**HIP1 (Huntingtin-interacting protein 1) in Homo sapiens [O00291] (entries 1 to 211 of 635)**

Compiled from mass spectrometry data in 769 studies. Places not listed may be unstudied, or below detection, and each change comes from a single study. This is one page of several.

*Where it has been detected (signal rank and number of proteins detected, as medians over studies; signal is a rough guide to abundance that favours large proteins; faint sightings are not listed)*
- iPSC-derived neuronal cells [rank 380 of 7600 (1 study)]
- embryoid bodies [rank 400 of 7200 (1 study)]
- iPSC-derived neural cells [rank 490 of 8300 (1 study)]
- synovial membrane [rank 510 of 7000 (1 study)]
- MCF7 and T47D cells [rank 550 of 7400 (1 study)]
- brain organoids (Homo sapiens with Oropouche virus) [rank 480 of 5200 (1 study)]
- COR-L24 cells [rank 680 of 8500 (1 study)]
- MRC-5 cells (Homo sapiens with Simian adenovirus Y25 with Severe acute respiratory syndrome coronavirus 2) [rank 630 of 5900 (1 study)]
- GSC456 glioblastoma stem cells [rank 740 of 7000 (1 study)]
- fibroblasts (Homo sapiens with Human betaherpesvirus 5) [rank 770 of 6900 (1 study)]
- MM6 cells [rank 710 of 5900 (1 study)]
- anterior lens capsule [rank 690 of 5500 (1 study)]
- Mono-Mac-6 cells [rank 730 of 6000 (1 study)]
- head and neck squamous cell carcinoma tumor [rank 910 of 9200 (1 study)]
- cartilage chondrocytes [rank 550 of 3100 (1 study)]
- diffuse intrinsic pontine glioma cells [rank 670 of 4100 (1 study)]
- patient-derived glioblastoma cells [rank 710 of 4100 (1 study)]
- articular chondrocytes [rank 980 of 7200 (1 study)]
- mesangial cells [rank 1000 of 6800 (1 study)]
- tumor [rank 960 of 6200 (1 study)]
- TEX cells [rank 1000 of 6800 (1 study)]
- white matter [rank 780 of 3600 (3 studies, 540 to 2000)]
- foreskin fibroblasts [rank 920 of 4900 (2 studies, 610 to 1200)]
- dermal microvascular endothelial cells [rank 1100 of 6700 (2 studies)]
- HFFF-TERT fibroblasts (Homo sapiens with Human betaherpesvirus 5) [rank 1100 of 7000 (2 studies, 770 to 1500)]
- midbrain organoids [rank 900 of 4400 (2 studies, 880 to 920)]
- pleura [rank 1000 of 5500 (1 study)]
- HFFF2 cells (Homo sapiens with Human betaherpesvirus 5) [rank 1200 of 6800 (1 study)]
- kidney cortex [rank 1100 of 6200 (1 study)]
- 1BR3-hTERT cells [rank 1300 of 7400 (1 study)]
- HCCLM3 cells [rank 1100 of 5800 (1 study)]
- induced neurons [rank 1100 of 5900 (5 studies, 1000 to 3000)]
- A549 cells (Homo sapiens with Simian adenovirus Y25 with Severe acute respiratory syndrome coronavirus 2) [rank 1200 of 6400 (1 study)]
- iPSC-derived cardioids [rank 1000 of 4600 (1 study)]
- A549-hACE2 cells (Homo sapiens with Severe acute respiratory syndrome coronavirus 2) [rank 1200 of 6700 (1 study)]
- mesenchymal stem cells [rank 1300 of 6900 (2 studies, 790 to 1800)]
- HFFF-TERT fibroblasts (Homo sapiens with human cytomegalovirus) [rank 1200 of 5800 (1 study)]
- Ishikawa cells [rank 1300 of 6800 (1 study)]
- A549-hACE2 cells [rank 1300 of 6700 (1 study)]
- LGG275 astrocytoma cells [rank 1200 of 5300 (1 study)]
- DKFZ-BT66 cells [rank 1200 of 5700 (1 study)]
- embryonic stem cells [rank 1400 of 7100 (6 studies, 540 to 3100)]
- SU-DIPGXIII cells [rank 840 of 2600 (1 study)]
- CA1 region of hippocampus [rank 1200 of 5300 (1 study)]
- lentoid bodies [rank 1600 of 8700 (1 study)]
- pluripotent stem cell-derived neurons [rank 1100 of 4100 (1 study)]
- KCNR cells [rank 1600 of 8700 (1 study)]
- prefrontal cortex [rank 1600 of 8500 (1 study)]
- kidney tubulointerstitium [rank 1400 of 6800 (1 study)]
- 1321N1 cells [rank 1800 of 11000 (1 study)]
- MAST109 cells [rank 1700 of 8700 (1 study)]
- bone marrow mesenchymal stem cells [rank 1300 of 5500 (2 studies, 920 to 1700)]
- Mast97 cells [rank 1700 of 8700 (1 study)]
- differentiated neural progenitor cells [rank 1400 of 5900 (1 study)]
- LNCaP AI cells [rank 1500 of 6700 (1 study)]
- neural stem cells [rank 1600 of 8400 (2 studies, 1300 to 2000)]
- cancer-associated fibroblasts [rank 1500 of 6700 (2 studies, 1000 to 2000)]
- pancreatic tumor [rank 1700 of 8200 (2 studies, 1300 to 2000)]
- fibroblasts (Homo sapiens with Murine respirovirus) [rank 1600 of 7300 (1 study)]
- U1 cells (Homo sapiens with Human immunodeficiency virus 1) [rank 1500 of 6400 (1 study)]
- Hep3B2.1-7 cells [rank 1500 of 6600 (1 study)]
- SNU-423 cells [rank 1500 of 6600 (1 study)]
- iPSC-derived neurons [rank 1600 of 6800 (6 studies, 880 to 2600)]
- MEL202 R625G-DEG cells [rank 1700 of 7900 (1 study)]
- MUTZ-3 cells [rank 1200 of 4200 (1 study)]
- neutrophils [rank 1000 of 2900 (5 studies, 210 to 1400)]
- A549 cells (Homo sapiens with Influenza B virus) [rank 1400 of 5300 (1 study)]
- proximal tubular epithelial cells [rank 1500 of 6400 (1 study)]
- BJ-5ta cells [rank 1500 of 6400 (1 study)]
- KYSE-270 cells [rank 1800 of 8300 (1 study)]
- Hs 578T cells [rank 1500 of 5600 (2 studies, 1400 to 1500)]
- osteoblasts [rank 1600 of 7100 (1 study)]
- cancer cell lines [rank 1600 of 6900 (2 studies, 1500 to 1800)]
- skeletal muscle fibers [rank 1100 of 3200 (1 study)]
- fibroblasts (Homo sapiens with human cytomegalovirus) [rank 1600 of 6600 (1 study)]
- synovial fibroblasts [rank 1500 of 6000 (1 study)]
- SH-SY5Y cells [rank 1700 of 7500 (13 studies, middle half 1400 to 2300)]
- sperm [rank 1200 of 3800 (6 studies, 560 to 2000)]
- SW480 and SW620 cells [rank 1200 of 3700 (1 study)]
- TIG-3 cells [rank 1700 of 6700 (1 study)]
- mammary xenograft tumor (Homo sapiens with Mus musculus) [rank 1800 of 8100 (1 study)]
- hippocampus [rank 1300 of 4200 (3 studies, 1200 to 1900)]
- A549 cells (Homo sapiens with Severe acute respiratory syndrome coronavirus 2) [rank 1400 of 4500 (3 studies, 610 to 2500)]
- ARPE-19 cells [rank 1900 of 8300 (1 study)]
- N/TERT-1 keratinocytes [rank 1700 of 6900 (1 study)]
- pancreatic neuroendocrine neoplasm [rank 1700 of 7000 (1 study)]
- DKFZ-BT40 cells [rank 1600 of 5600 (1 study)]
- cortical organoids [rank 1400 of 4900 (4 studies, 1400 to 1900)]
- NALM-6 cells [rank 1900 of 8100 (1 study)]
- perirhinal cortex [rank 1500 of 4900 (1 study)]
- pancreatic stroma [rank 1500 of 5300 (1 study)]
- KBM-7 cells [rank 1800 of 7500 (1 study)]
- OCI-AML3 cells [rank 1500 of 5100 (2 studies, 900 to 2100)]
- SU.86.86 cells [rank 1900 of 7900 (1 study)]
- A-498 cells [rank 1500 of 5300 (2 studies, 1000 to 2100)]
- MRC-5 cells [rank 1500 of 4700 (2 studies, 650 to 2300)]
- blood neutrophils [rank 1300 of 3800 (9 studies, middle half 1100 to 1400)]
- A549 cells (Homo sapiens with Influenza A virus) [rank 1800 of 7100 (4 studies, 1400 to 2000)]
- A549 cells (Homo sapiens with Human adenovirus C serotype 5) [rank 1600 of 5600 (1 study)]
- hESC-derived organoids [rank 1800 of 7200 (1 study)]
- 451Lu cells [rank 1400 of 4000 (1 study)]
- entorhinal cortex [rank 1500 of 4800 (1 study)]
- glioblastoma cells [rank 1600 of 5000 (6 studies, 1300 to 2500)]
- H9 embryonic stem cells [rank 1500 of 4600 (1 study)]
- breast tumor [rank 1500 of 4700 (4 studies, 1400 to 2700)]
- iPSC-derived cortical neurons [rank 1600 of 5500 (2 studies, 880 to 2400)]
- NCI-H929 cells [rank 2100 of 8500 (1 study)]
- CD34+ hematopoietic stem/progenitor cells [rank 1900 of 7000 (1 study)]
- WM239A cells [rank 1900 of 7200 (1 study)]
- pancreatic cancer cells [rank 1800 of 6300 (3 studies, 1100 to 2300)]
- monocytes [rank 1400 of 3900 (1 study)]
- AML blasts [rank 1700 of 5800 (2 studies, 1600 to 1900)]
- kidney tubules [rank 1600 of 5000 (1 study)]
- iPSC-derived astrocytes (Homo sapiens with JC polyomavirus) [rank 2000 of 7600 (1 study)]
- fibroblasts [rank 1800 of 5700 (6 studies, 840 to 2600)]
- iPSC-derived endothelial cells [rank 1900 of 6700 (1 study)]
- neural stem cell spheroids [rank 1200 of 2600 (1 study)]
- ovarian tumor [rank 2000 of 7300 (3 studies, 1800 to 3400)]
- stem cell-derived cerebral organoids [rank 1700 of 5600 (1 study)]
- liver sinusoidal endothelial cells [rank 1900 of 6800 (1 study)]
- dermal fibroblasts [rank 1800 of 5800 (7 studies, 1400 to 3200)]
- HFF-1 cells (Homo sapiens with Monkeypox virus) [rank 1300 of 3000 (1 study)]
- iPSC-derived cardiomyocytes [rank 1900 of 6200 (5 studies, 1700 to 2200)]
- induced pluripotent stem cells [rank 2000 of 7300 (17 studies, middle half 1600 to 2200)]
- HFFF2 cells [rank 2000 of 6700 (1 study)]
- SNU-387 cells [rank 1900 of 6300 (2 studies, 600 to 3200)]
- hippocampal graft (Homo sapiens with Mus musculus) [rank 2100 of 7600 (1 study)]
- MD55A3 cells [rank 2100 of 7700 (1 study)]
- pelvis bone marrow [rank 1800 of 5500 (1 study)]
- AC16 cells (Homo sapiens with Severe acute respiratory syndrome coronavirus 2) [rank 1600 of 4400 (1 study)]
- pericytes (Homo sapiens with Human immunodeficiency virus 1 with Severe acute respiratory syndrome coronavirus 2) [rank 2000 of 6500 (1 study)]
- fibroblastic foci [rank 1300 of 2700 (1 study)]
- MO3.13 cells [rank 990 of 1600 (1 study)]
- PNT1A cells [rank 1800 of 5300 (1 study)]
- HAP1 cells [rank 2100 of 7100 (11 studies, middle half 1600 to 2900)]
- ovarian clear cell carcinoma cells [rank 1900 of 6100 (1 study)]
- SK-N-SH cells (Homo sapiens with Severe acute respiratory syndrome coronavirus 2) [rank 1700 of 4600 (1 study)]
- pericytes (Homo sapiens with Severe acute respiratory syndrome coronavirus 2) [rank 2000 of 6500 (1 study)]
- BT-549 cells [rank 2100 of 7000 (3 studies, 2000 to 2200)]
- K029A cells [rank 2000 of 6600 (1 study)]
- RC-K8 cells [rank 2200 of 7800 (1 study)]
- femoral artery [rank 1500 of 3600 (1 study)]
- SaOS-2 cells [rank 1900 of 5400 (2 studies, 1200 to 2500)]
- placental villi (Homo sapiens with Zika virus) [rank 1500 of 3200 (1 study)]
- iPSC-derived myoblasts [rank 1900 of 5700 (1 study)]
- iPSC-derived cardiac cells [rank 2100 of 6800 (1 study)]
- SeAx cells [rank 1500 of 3500 (1 study)]
- lung microvascular endothelial cells [rank 1800 of 4600 (1 study)]
- T47D cells [rank 1900 of 5600 (5 studies, 1100 to 2800)]
- HFFF-TERT fibroblasts [rank 2200 of 6900 (2 studies, 1900 to 2400)]
- A549 cells [rank 2100 of 6500 (24 studies, middle half 1400 to 2500)]
- TT cells [rank 2400 of 8100 (1 study)]
- LS180 cells [rank 2700 of 11000 (1 study)]
- U-87 MG cells [rank 1900 of 5200 (4 studies, 1500 to 2000)]
- THP-1 macrophages (Homo sapiens with Vaccinia virus) [rank 2200 of 7200 (1 study)]
- bone marrow mesenchymal stromal cells [rank 1800 of 4800 (2 studies, 1500 to 2200)]
- cultured cancer cells [rank 2400 of 8300 (1 study)]
- BT-20 cells [rank 2400 of 8100 (1 study)]
- SW480 cells [rank 2300 of 7400 (6 studies, 1500 to 3000)]
- HFFF-TERT fibroblasts (Homo sapiens with Vaccinia virus) [rank 2200 of 6900 (2 studies, 1900 to 2500)]
- pericytes [rank 2100 of 6500 (1 study)]
- kidney tubular epithelial cells [rank 2600 of 9200 (1 study)]
- glioblastoma tumor [rank 1500 of 3100 (1 study)]
- iPSC-derived midbrain progenitor cells [rank 2200 of 6700 (1 study)]
- U937 cells [rank 2100 of 6100 (4 studies, 1100 to 2900)]
- brain [rank 1800 of 4700 (5 studies, 220 to 2000)]
- MCF-7 cells [rank 2200 of 6600 (17 studies, middle half 1700 to 2800)]
- cerebral organoids [rank 2100 of 6100 (6 studies, 930 to 2400)]
- placental villi [rank 1500 of 3200 (1 study)]
- cerebral cortex [rank 2000 of 5600 (3 studies, 1100 to 2300)]
- Flp-In T-REx 293 cells [rank 2500 of 8300 (1 study)]
- A549-ACE2 cells [rank 2100 of 6000 (2 studies, 1300 to 2900)]
- MDA-MB-231 cells [rank 2200 of 6400 (11 studies, middle half 1900 to 3300)]
- A549-ACE2 cells (Homo sapiens with Severe acute respiratory syndrome coronavirus 2) [rank 2100 of 6000 (2 studies, 1300 to 2900)]
- NT2-D1 cells [rank 1900 of 4800 (1 study)]
- lung [rank 1700 of 4000 (8 studies, middle half 1300 to 2200)]
- leukemic stem/progenitor cells [rank 2400 of 7800 (1 study)]
- PL-21 cells [rank 2100 of 5700 (1 study)]
- placenta barrier model [rank 2300 of 7000 (1 study)]
- RKO cells [rank 2200 of 6500 (6 studies, 560 to 3400)]
- liver spheroids [rank 2100 of 5900 (1 study)]
- OE33 cells [rank 2000 of 5500 (1 study)]
- premotor cortex [rank 1700 of 3700 (1 study)]
- H4 cells [rank 2000 of 5100 (1 study)]
- DLD-1 cells [rank 2400 of 7800 (4 studies, 1100 to 4300)]
- NCI-H1975 cells [rank 2100 of 5500 (2 studies, 1500 to 2600)]
- thoracic aorta [rank 2300 of 6800 (1 study)]
- osteosarcoma cells [rank 2400 of 7100 (1 study)]
- OCI-AML2 cells [rank 2200 of 6100 (1 study)]
- UPMM2 cells [rank 1500 of 3000 (1 study)]
- neural progenitor cells [rank 2400 of 7300 (3 studies, 1600 to 2500)]
- skull bone marrow [rank 1900 of 4300 (1 study)]
- HFF-1 cells [rank 1900 of 4700 (4 studies, 1200 to 3800)]
- glioma stem cells [rank 2400 of 7000 (3 studies, 1100 to 4900)]
- heart left ventricle [rank 2100 of 5500 (3 studies, 780 to 3600)]
- HFF-1 cells (Homo sapiens with Human betaherpesvirus 5) [rank 2000 of 5100 (1 study)]
- carotid artery [rank 1300 of 2200 (1 study)]
- prostate cancer cells [rank 2800 of 9600 (1 study)]
- macrophages [rank 1800 of 3900 (1 study)]
- liver metastasis [rank 2400 of 7000 (1 study)]
- HaCaT cells (Homo sapiens with Human alphaherpesvirus 1) [rank 2300 of 6600 (1 study)]
- OVCAR-8 cells [rank 2300 of 6300 (2 studies, 820 to 3800)]
- cardiac microtissues [rank 1500 of 2800 (1 study)]
- subcutaneous adipose tissue [rank 1800 of 3900 (3 studies, 1600 to 2300)]
- glomerulus [rank 1600 of 2900 (2 studies, 1000 to 2200)]
- peripheral blood leukemia cells [rank 2200 of 5600 (3 studies, 2200 to 2700)]
- testis [rank 2200 of 5700 (1 study)]
- metastatic tumor [rank 1300 of 2100 (1 study)]
- U251 cells [rank 2400 of 6600 (2 studies, 2100 to 2700)]
- Merkel cell carcinoma xenograft tumor (Homo sapiens with Mus musculus) [rank 3000 of 11000 (1 study)]
- skin fibroblasts [rank 2000 of 4400 (5 studies, 1000 to 2900)]